**zhit-3, Zinc finger, HIT-type in Caenorhabditis elegans**

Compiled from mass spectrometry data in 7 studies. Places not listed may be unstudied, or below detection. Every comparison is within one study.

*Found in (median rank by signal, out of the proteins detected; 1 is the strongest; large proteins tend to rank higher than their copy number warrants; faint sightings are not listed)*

* young adult; #2100 of 5400 (1 study)
* whole body; #2600 of 5200 (2 studies, 2200 to 3000)
* whole animal; #3000 of 5000 (3 studies, 2600 to 3700)

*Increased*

* whole adult Caenorhabditis elegans worms fed E. coli HT115 | ncl-1 RNAi vs control RNAi at adult day 2 | 2.7x (n=5)
* whole adult Caenorhabditis elegans worms fed E. coli HT115 | ncl-1 RNAi vs control RNAi at adult day 6 | 2.8x (n=5)

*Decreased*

* 1-day-old adult Caenorhabditis elegans sek-1 mutant worms | cisplatin (300 ug/ml, 6 h) vs untreated, in sek-1 mutants | 1.3x (n=4)